# PE 35:4

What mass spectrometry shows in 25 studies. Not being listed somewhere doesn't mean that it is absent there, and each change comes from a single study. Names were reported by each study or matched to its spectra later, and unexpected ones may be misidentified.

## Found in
• blood plasma (Homo sapiens) — 5 studies
• sciatic nerve (Mus musculus) — 3 studies
• Huh-7 Lok cells (Homo sapiens) — 2 studies
• kidney (Mus musculus) — 2 studies
• retina (Mus musculus) — 2 studies
• liver (Mus musculus) — 2 studies
• eggs (Aedes albopictus) — 1 study
• skeletal muscle (Danio rerio) — 1 study
• white adipose tissue (Homo sapiens) — 1 study
• Huh7 cells (Homo sapiens) — 1 study
• blood serum (Homo sapiens) — 1 study
• pancreatic cyst fluid (Homo sapiens) — 1 study
• skeletal muscle (Homo sapiens) — 1 study
• muscle (Homo sapiens) — 1 study
• prostate (Homo sapiens) — 1 study
• umbilical cord blood plasma (Homo sapiens) — 1 study
• cord blood plasma (Homo sapiens) — 1 study
• feces (Mus musculus) — 1 study
• blood plasma (Mus musculus) — 1 study
• dorsal root ganglion (Mus musculus) — 1 study
• macrophages (Mus musculus) — 1 study
• skeletal muscle (Mus musculus) — 1 study
• blood plasma (Rattus norvegicus) — 1 study
• distal colon (Rattus norvegicus) — 1 study
• colon (Rattus norvegicus) — 1 study
• intestinal neoplasm (Rattus norvegicus) — 1 study

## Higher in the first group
• db/db diabetic vs db/m control — blood plasma of mice — 3.2× (n=5)
• delivery vs first trimester — maternal blood plasma from pregnant women — 1.8× (n=56)

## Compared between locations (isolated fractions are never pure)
• cord blood vs first trimester maternal plasma — Homo sapiens — 2.5× lower (n=44)